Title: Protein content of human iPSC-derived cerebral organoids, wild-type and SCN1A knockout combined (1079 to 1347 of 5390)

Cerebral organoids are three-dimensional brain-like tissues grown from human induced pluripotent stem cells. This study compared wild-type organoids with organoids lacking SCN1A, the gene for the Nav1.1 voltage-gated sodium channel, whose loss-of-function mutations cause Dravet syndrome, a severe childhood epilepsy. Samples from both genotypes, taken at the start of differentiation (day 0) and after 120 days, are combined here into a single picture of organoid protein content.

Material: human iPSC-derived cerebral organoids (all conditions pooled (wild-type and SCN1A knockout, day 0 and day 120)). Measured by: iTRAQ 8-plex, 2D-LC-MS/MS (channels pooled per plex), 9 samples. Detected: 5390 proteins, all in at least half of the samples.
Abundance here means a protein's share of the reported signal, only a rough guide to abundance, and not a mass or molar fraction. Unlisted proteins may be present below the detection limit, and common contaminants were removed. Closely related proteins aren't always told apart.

1079. TJP2 (Tight junction protein 2) — 0.013%
1080. PDXK (Pyridoxal kinase) — 0.013%
1081. DDX19A (ATP-dependent RNA helicase DDX19A) — 0.013%
1082. GNPDA1 (Glucosamine-6-phosphate deaminase 1) — 0.013%
1083. LGALS3BP (Galectin-3-binding protein) — 0.013%
1084. LETM1 (Mitochondrial proton/calcium exchanger protein) — 0.013%
1085. EIF3G (Eukaryotic translation initiation factor 3 subunit G) — 0.012%
1086. THY1 (Thy-1 membrane glycoprotein) — 0.012%
1087. BOLA2 (BolA-like protein 2) — 0.012%
1088. CMAS (N-acylneuraminate cytidylyltransferase) — 0.012%
1089. HRAS (GTPase HRas) — 0.012%
1090. ATP6V1C1 (V-type proton ATPase subunit C 1) — 0.012%
1091. MTCH2 (Mitochondrial carrier homolog 2) — 0.012%
1092. IDH3A (Isocitrate dehydrogenase [NAD] subunit alpha, mitochondrial) — 0.012%
1093. NUP205 (Nuclear pore complex protein Nup205) — 0.012%
1094. GNS (N-acetylglucosamine-6-sulfatase) — 0.012%
1095. TRIM2 (Tripartite motif-containing protein 2) — 0.012%
1096. PRPSAP2 (Phosphoribosyl pyrophosphate synthase-associated protein 2) — 0.012%
1097. TNPO3 (Transportin-3) — 0.012%
1098. RBP1 (Retinol-binding protein 1) — 0.012%
1099. VBP1 (Prefoldin subunit 3) — 0.012%
1100. TJP1 (Tight junction protein 1) — 0.012%
1101. RPL35 (Large ribosomal subunit protein uL29) — 0.012%
1102. HTRA1 (Serine protease HTRA1) — 0.012%
1103. CLASP2 (CLIP-associating protein 1) — 0.012%
1104. SUCLG1 (Succinate--CoA ligase [ADP/GDP-forming] subunit alpha, mitochondrial) — 0.012%
1105. ECI1 (Enoyl-CoA delta isomerase 1, mitochondrial) — 0.012%
1106. LYPLA2 (Acyl-protein thioesterase 2) — 0.012%
1107. NAPB (Beta-soluble NSF attachment protein) — 0.012%
1108. ATP6V1H (V-type proton ATPase subunit H) — 0.012%
1109. NOP58 (Nucleolar protein 58) — 0.012%
1110. DPPA4 (Developmental pluripotency-associated protein 4) — 0.012%
1111. GNG2 (Guanine nucleotide-binding protein G(I)/G(S)/G(O) subunit gamma-2) — 0.012%
1112. GM2A (Ganglioside GM2 activator) — 0.012%
1113. AGPS (Alkyldihydroxyacetonephosphate synthase, peroxisomal) — 0.012%
1114. CTPS1 (CTP synthase 1) — 0.012%
1115. XPO5 (Exportin-5) — 0.012%
1116. FEN1 (Flap endonuclease 1) — 0.012%
1117. HCFC1 (Host cell factor 1) — 0.012%
1118. RPA3 (Replication protein A 14 kDa subunit) — 0.012%
1119. UQCRH (Cytochrome b-c1 complex subunit 6, mitochondrial) — 0.012%
1120. S100B (Protein S100-B) — 0.012%, detected in 8 of 9
1121. SRP68 (Signal recognition particle subunit SRP68) — 0.012%
1122. AP3D1 (AP-3 complex subunit delta-1) — 0.012%
1123. PTBP2 (Polypyrimidine tract-binding protein 2) — 0.012%
1124. EIF4E (Eukaryotic translation initiation factor 4E) — 0.012%
1125. SEC23A (Protein transport protein Sec23A) — 0.012%
1126. MFGE8 (Lactadherin) — 0.012%
1127. TPM2 (Tropomyosin beta chain) — 0.012%
1128. SEPHS1 (Selenide, water dikinase 1) — 0.012%
1129. MYBBP1A (Myb-binding protein 1A) — 0.012%
1130. COPG2 (Coatomer subunit gamma-2) — 0.012%
1131. RBM12 (RNA-binding protein 12) — 0.012%
1132. UBA6 (Ubiquitin-like modifier-activating enzyme 6) — 0.012%
1133. FABP3 (Fatty acid-binding protein, heart) — 0.012%
1134. IGSF3 (Immunoglobulin superfamily member 3) — 0.012%
1135. HK2 (Hexokinase-2) — 0.011%
1136. RACGAP1 (Rac GTPase-activating protein 1) — 0.011%
1137. MVD (Diphosphomevalonate decarboxylase) — 0.011%
1138. LARP1 (La-related protein 1) — 0.011%
1139. PPA2 (Inorganic pyrophosphatase 2, mitochondrial) — 0.011%
1140. SRSF5 (Serine/arginine-rich splicing factor 5) — 0.011%
1141. PNN (Pinin) — 0.011%
1142. COPS5 (COP9 signalosome complex subunit 5) — 0.011%
1143. CPT2 (Carnitine O-palmitoyltransferase 2, mitochondrial) — 0.011%
1144. PLAA (Phospholipase A-2-activating protein) — 0.011%
1145. IGF2R (Cation-independent mannose-6-phosphate receptor) — 0.011%
1146. BRD4 (Bromodomain-containing protein 4) — 0.011%
1147. TCEA1 (Transcription elongation factor A protein 1) — 0.011%
1148. HMGB2 (High mobility group protein B2) — 0.011%
1149. PFDN5 (Prefoldin subunit 5) — 0.011%
1150. HSDL1 (Inactive hydroxysteroid dehydrogenase-like protein 1) — 0.011%
1151. THYN1 (Thymocyte nuclear protein 1) — 0.011%
1152. SORD (Sorbitol dehydrogenase) — 0.011%
1153. PLXNA1 (Plexin-A1) — 0.011%
1154. NDUFS3 (NADH dehydrogenase [ubiquinone] iron-sulfur protein 3, mitochondrial) — 0.011%
1155. AK4 (Adenylate kinase 4, mitochondrial) — 0.011%
1156. MAPRE2 (Microtubule-associated protein RP/EB family member 2) — 0.011%
1157. SDCBP (Syntenin-1) — 0.011%
1158. KDM1A (Lysine-specific histone demethylase 1A) — 0.011%
1159. BCAT1 (Branched-chain-amino-acid aminotransferase, cytosolic) — 0.011%
1160. COX7A2 (Cytochrome c oxidase subunit 7A2, mitochondrial) — 0.011%
1161. MTREX (Exosome RNA helicase MTR4) — 0.011%
1162. LPCAT1 (Lysophosphatidylcholine acyltransferase 1) — 0.011%
1163. ACP1 (Low molecular weight phosphotyrosine protein phosphatase) — 0.011%
1164. ASS1 (Argininosuccinate synthase) — 0.011%
1165. NMT1 (Glycylpeptide N-tetradecanoyltransferase 1) — 0.011%
1166. SF3B6 (Splicing factor 3B subunit 6) — 0.011%
1167. RCC1 (Regulator of chromosome condensation) — 0.011%
1168. NUP133 (Nuclear pore complex protein Nup133) — 0.011%
1169. RAB6A (Ras-related protein Rab-6A) — 0.011%
1170. AHCYL1 (S-adenosylhomocysteine hydrolase-like protein 1) — 0.011%
1171. VGF (Neurosecretory protein VGF) — 0.011%
1172. SDHB (Succinate dehydrogenase [ubiquinone] iron-sulfur subunit, mitochondrial) — 0.011%
1173. MAPRE3 (Microtubule-associated protein RP/EB family member 3) — 0.011%
1174. PABPN1 (Polyadenylate-binding protein 2) — 0.011%
1175. PLIN3 (Perilipin-3) — 0.011%
1176. GJA1 (Gap junction alpha-1 protein) — 0.011%
1177. CEBPZ (CCAAT/enhancer-binding protein zeta) — 0.011%
1178. ATXN10 (Ataxin-10) — 0.011%
1179. UBTF (Nucleolar transcription factor 1) — 0.011%
1180. VTA1 (Vacuolar protein sorting-associated protein VTA1 homolog) — 0.011%
1181. GNAI3 (Guanine nucleotide-binding protein G(i) subunit alpha-3) — 0.011%
1182. MAP2K2 (Dual specificity mitogen-activated protein kinase kinase 2) — 0.011%
1183. EIF3K (Eukaryotic translation initiation factor 3 subunit K) — 0.011%
1184. SRC (Proto-oncogene tyrosine-protein kinase Src) — 0.011%
1185. ALDH5A1 (Succinate-semialdehyde dehydrogenase, mitochondrial) — 0.011%
1186. CUL3 (Cullin-3) — 0.011%
1187. SCFD1 (Sec1 family domain-containing protein 1) — 0.011%
1188. PPM1A (Protein phosphatase 1A) — 0.011%
1189. COX6C (Cytochrome c oxidase subunit 6C) — 0.011%
1190. ADSL (Adenylosuccinate lyase) — 0.01%
1191. ABRACL (Costars family protein ABRACL) — 0.01%
1192. RPS21 (Small ribosomal subunit protein eS21) — 0.01%
1193. PAK2 (Serine/threonine-protein kinase PAK 2) — 0.01%
1194. ARID2 (AT-rich interactive domain-containing protein 2) — 0.01%
1195. MYDGF (Myeloid-derived growth factor) — 0.01%
1196. DNM1 (Dynamin-1) — 0.01%
1197. TBCD (Tubulin-specific chaperone D) — 0.01%
1198. SH3BGRL3 (SH3 domain-binding glutamic acid-rich-like protein 3) — 0.01%
1199. TUBB6 (Tubulin beta-6 chain) — 0.01%
1200. PPP5C (Serine/threonine-protein phosphatase 5) — 0.01%
1201. IGF2BP2 (Insulin-like growth factor 2 mRNA-binding protein 2) — 0.01%
1202. NAXE (NAD(P)H-hydrate epimerase) — 0.01%
1203. UBE2O ((E3-independent) E2 ubiquitin-conjugating enzyme) — 0.01%
1204. HIBCH (3-hydroxyisobutyryl-CoA hydrolase, mitochondrial) — 0.01%
1205. SURF4 (Surfeit locus protein 4) — 0.01%
1206. RRM1 (Ribonucleoside-diphosphate reductase large subunit) — 0.01%
1207. UBE2D3 (Ubiquitin-conjugating enzyme E2 D3) — 0.01%
1208. RAB8A (Ras-related protein Rab-8A) — 0.01%
1209. TAGLN3 (Transgelin-3) — 0.01%
1210. NOP56 (Nucleolar protein 56) — 0.01%
1211. PPP1R7 (Protein phosphatase 1 regulatory subunit 7) — 0.01%
1212. GNL3 (Guanine nucleotide-binding protein-like 3) — 0.01%
1213. VAMP2 (Vesicle-associated membrane protein 2) — 0.01%
1214. SNAP91 (Clathrin coat assembly protein AP180) — 0.01%
1215. RPL19 (Large ribosomal subunit protein eL19) — 0.01%, detected in 8 of 9
1216. PPP1CB (Serine/threonine-protein phosphatase PP1-beta catalytic subunit) — 0.01%
1217. PAK1 (Serine/threonine-protein kinase PAK 1) — 0.01%
1218. DDX42 (ATP-dependent RNA helicase DDX42) — 0.01%
1219. SRSF2 (Serine/arginine-rich splicing factor 2) — 0.01%, detected in 7 of 9
1220. KPNA6 (Importin subunit alpha-7) — 0.01%
1221. SART3 (Spliceosome associated factor 3, U4/U6 recycling protein) — 0.01%
1222. HNRNPH2 (Heterogeneous nuclear ribonucleoprotein H2) — 0.01%
1223. CEP170 (Centrosomal protein of 170 kDa) — 0.01%
1224. SLC7A5 (Large neutral amino acids transporter small subunit 1) — 0.01%
1225. SH3GLB2 (Endophilin-B2) — 0.01%
1226. CHCHD3 (MICOS complex subunit MIC19) — 0.01%
1227. ACO1 (Cytoplasmic aconitate hydratase) — 0.0099%
1228. CNRIP1 (CB1 cannabinoid receptor-interacting protein 1) — 0.0099%
1229. STX1B (Syntaxin-1B) — 0.0099%
1230. TNKS1BP1 (182 kDa tankyrase-1-binding protein) — 0.0099%
1231. SRM (Spermidine synthase) — 0.0099%
1232. UBE2K (Ubiquitin-conjugating enzyme E2 K) — 0.0099%
1233. COPS3 (COP9 signalosome complex subunit 3) — 0.0099%
1234. TMEM33 (Transmembrane protein 33) — 0.0098%
1235. RPS29 (Small ribosomal subunit protein uS14) — 0.0098%
1236. PDAP1 (28 kDa heat- and acid-stable phosphoprotein) — 0.0098%
1237. NCDN (Neurochondrin) — 0.0098%
1238. SON (Protein SON) — 0.0098%
1239. MTA1 (Metastasis-associated protein MTA1) — 0.0098%
1240. PLBD2 (Putative phospholipase B-like 2) — 0.0098%
1241. LMAN1 (Protein ERGIC-53) — 0.0098%
1242. CUTA (Protein CutA) — 0.0098%
1243. PELP1 (Proline-, glutamic acid- and leucine-rich protein 1) — 0.0098%
1244. HEATR1 (HEAT repeat-containing protein 1) — 0.0098%
1245. CAPNS1 (Calpain small subunit 1) — 0.0098%
1246. NAPG (Gamma-soluble NSF attachment protein) — 0.0097%
1247. EIF2A (Eukaryotic translation initiation factor 2A) — 0.0097%
1248. TIA1 (Cytotoxic granule associated RNA binding protein TIA1) — 0.0097%
1249. ACTR1B (Beta-centractin) — 0.0097%
1250. CORO7 (Coronin-7) — 0.0097%
1251. AGRN (Agrin) — 0.0097%
1252. LSAMP (Limbic system-associated membrane protein) — 0.0097%
1253. AKR1C1 (Aldo-keto reductase family 1 member C1) — 0.0096%
1254. EEF1E1 (Eukaryotic translation elongation factor 1 epsilon-1) — 0.0096%
1255. EIF2AK2 (Interferon-induced, double-stranded RNA-activated protein kinase) — 0.0096%
1256. DNAJB1 (DnaJ homolog subfamily B member 1) — 0.0096%
1257. H1-5 (Histone H1.5) — 0.0096%
1258. FLOT2 (Flotillin-2) — 0.0096%
1259. TMX1 (Thioredoxin-related transmembrane protein 1) — 0.0096%
1260. FERMT2 (Fermitin family homolog 2) — 0.0095%
1261. CRIP2 (Cysteine-rich protein 2) — 0.0095%
1262. PGAM5 (Serine/threonine-protein phosphatase PGAM5, mitochondrial) — 0.0095%
1263. ARHGAP1 (Rho GTPase-activating protein 1) — 0.0095%
1264. ACADVL (Very long-chain specific acyl-CoA dehydrogenase, mitochondrial) — 0.0095%
1265. RAB1B (Ras-related protein Rab-1B) — 0.0095%
1266. PFDN1 (Prefoldin subunit 1) — 0.0095%
1267. PPID (Peptidyl-prolyl cis-trans isomerase D) — 0.0095%
1268. SLC1A5 (Neutral amino acid transporter B(0)) — 0.0095%
1269. PPT1 (Palmitoyl-protein thioesterase 1) — 0.0095%
1270. NAA10 (N-alpha-acetyltransferase 10) — 0.0094%
1271. CHMP4B (Charged multivesicular body protein 4b) — 0.0094%
1272. CAMKV (CaM kinase-like vesicle-associated protein) — 0.0094%
1273. COPG1 (Coatomer subunit gamma-1) — 0.0094%
1274. HDGFL3 (Hepatoma-derived growth factor-related protein 3) — 0.0094%
1275. CYP2S1 (Cytochrome P450 2S1) — 0.0094%
1276. GEMIN5 (Gem-associated protein 5) — 0.0094%
1277. SCCPDH (Saccharopine dehydrogenase-like oxidoreductase) — 0.0094%
1278. SEC61A1 (Protein transport protein Sec61 subunit alpha isoform 1) — 0.0094%
1279. PDCD5 (Programmed cell death protein 5) — 0.0094%
1280. CNOT1 (CCR4-NOT transcription complex subunit 1) — 0.0093%
1281. TM9SF2 (Transmembrane 9 superfamily member 2) — 0.0093%
1282. PFDN2 (Prefoldin subunit 2) — 0.0093%
1283. ZYX (Zyxin) — 0.0093%
1284. EIF3H (Eukaryotic translation initiation factor 3 subunit H) — 0.0093%
1285. MAGED2 (Melanoma-associated antigen D2) — 0.0093%
1286. SMARCA4 (SWI/SNF-related matrix-associated actin-dependent regulator of chromatin subfamily A member 4) — 0.0093%
1287. AASDHPPT (L-aminoadipate-semialdehyde dehydrogenase-phosphopantetheinyl transferase) — 0.0092%
1288. ALCAM (CD166 antigen) — 0.0092%
1289. CSTB (Cystatin-B) — 0.0092%
1290. PPP2R5D (Serine/threonine-protein phosphatase 2A 56 kDa regulatory subunit delta isoform) — 0.0092%
1291. HARS1 (Histidine--tRNA ligase, cytoplasmic) — 0.0092%
1292. SNX2 (Sorting nexin-2) — 0.0092%
1293. SFXN3 (Sideroflexin-3) — 0.0091%
1294. AK3 (GTP:AMP phosphotransferase AK3, mitochondrial) — 0.0091%
1295. FAHD2A/FAHD2B (Oxaloacetate tautomerase FAHD2A, mitochondrial) — 0.0091%
1296. IDE (Insulin-degrading enzyme) — 0.0091%
1297. PGRMC2 (Membrane-associated progesterone receptor component 2) — 0.009%
1298. GRSF1 (G-rich sequence factor 1) — 0.009%
1299. PTPA (Serine/threonine-protein phosphatase 2A activator) — 0.009%
1300. CORO1B (Coronin-1B) — 0.009%
1301. RRAS2 (Ras-related protein R-Ras2) — 0.009%
1302. LY6H (Lymphocyte antigen 6H) — 0.009%
1303. MCTS1/MCTS2 (Malignant T-cell-amplified sequence 1) — 0.009%
1304. SARNP (SAP domain-containing ribonucleoprotein) — 0.009%
1305. MTAP (S-methyl-5'-thioadenosine phosphorylase) — 0.009%
1306. RAE1 (mRNA export factor RAE1) — 0.0089%
1307. NAGA (Alpha-N-acetylgalactosaminidase) — 0.0089%
1308. SEC63 (Translocation protein SEC63 homolog) — 0.0089%
1309. MPST (3-mercaptopyruvate sulfurtransferase) — 0.0089%
1310. ERO1A (ERO1-like protein alpha) — 0.0088%
1311. GSTO1 (Glutathione S-transferase omega-1) — 0.0088%
1312. PYCR2 (Pyrroline-5-carboxylate reductase 2) — 0.0088%
1313. ACOT9 (Acyl-coenzyme A thioesterase 9, mitochondrial) — 0.0088%
1314. LUC7L2 (Putative RNA-binding protein Luc7-like 2) — 0.0088%
1315. APP (Amyloid-beta precursor protein) — 0.0088%
1316. GRIPAP1 (GRIP1-associated protein 1) — 0.0087%
1317. SRSF11 (Serine/arginine-rich splicing factor 11) — 0.0087%
1318. NDUFS2 (NADH dehydrogenase [ubiquinone] iron-sulfur protein 2, mitochondrial) — 0.0087%
1319. BTF3L4 (Transcription factor BTF3 homolog 4) — 0.0086%
1320. TOMM5 (Mitochondrial import receptor subunit TOM5 homolog) — 0.0086%
1321. F11R (Junctional adhesion molecule A) — 0.0086%
1322. DNAJC11 (DnaJ homolog subfamily C member 11) — 0.0086%
1323. WDR77 (Methylosome protein WDR77) — 0.0086%
1324. PPME1 (Protein phosphatase methylesterase 1) — 0.0086%
1325. ACOT13 (Acyl-coenzyme A thioesterase 13) — 0.0086%
1326. ACADM (Medium-chain specific acyl-CoA dehydrogenase, mitochondrial) — 0.0086%
1327. ELAVL4 (ELAV-like protein 4) — 0.0086%
1328. FAM98B (Protein FAM98B) — 0.0086%
1329. WDHD1 (WD repeat and HMG-box DNA-binding protein 1) — 0.0086%
1330. SEC24C (Protein transport protein Sec24C) — 0.0085%
1331. SAMM50 (Sorting and assembly machinery component 50 homolog) — 0.0085%
1332. JUP (Junction plakoglobin) — 0.0085%
1333. GLB1 (Beta-galactosidase) — 0.0085%
1334. DNMT3A (DNA (cytosine-5)-methyltransferase 3A) — 0.0085%
1335. CSNK2A2 (Casein kinase II subunit alpha') — 0.0085%
1336. NEDD8-MDP1 (Magnesium-dependent phosphatase 1) — 0.0085%
1337. LSM3 (U6 snRNA-associated Sm-like protein LSm3) — 0.0085%
1338. MGST3 (Glutathione S-transferase 3, mitochondrial) — 0.0085%
1339. TMOD3 (Tropomodulin-3) — 0.0085%
1340. PPIL1 (Peptidyl-prolyl cis-trans isomerase-like 1) — 0.0084%
1341. XPOT (Exportin-T) — 0.0084%
1342. GSK3B (Glycogen synthase kinase-3 beta) — 0.0084%
1343. SALL2 (Sal-like protein 2) — 0.0084%
1344. AP3B2 (AP-3 complex subunit beta-2) — 0.0084%
1345. SNRNP40 (U5 small nuclear ribonucleoprotein 40 kDa protein) — 0.0084%
1346. DAZAP1 (DAZ-associated protein 1) — 0.0084%
1347. FKBP2 (Peptidyl-prolyl cis-trans isomerase FKBP2) — 0.0084%